**CSAD, Cysteine sulfinic acid decarboxylase, Equus caballus**

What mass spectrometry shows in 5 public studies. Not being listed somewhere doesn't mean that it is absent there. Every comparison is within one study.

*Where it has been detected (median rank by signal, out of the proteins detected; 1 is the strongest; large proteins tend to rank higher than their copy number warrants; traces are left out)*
* articular cartilage — rank 490 of 3000 (1 study)
* superficial digital flexor tendon — rank 1100 of 4600 (1 study)
* deep digital flexor tendon — rank 1100 of 3900 (1 study)
* common digital extensor tendon — rank 1200 of 3800 (1 study)
* endometrium — rank 1400 of 2000 (1 study)
* right ventricle — rank 2200 of 4600 (1 study)
* right atrium — rank 2000 of 3900 (2 studies, 2000 to 2100)
* left atrium — rank 2300 of 4500 (1 study)
* left ventricle — rank 2300 of 4500 (1 study)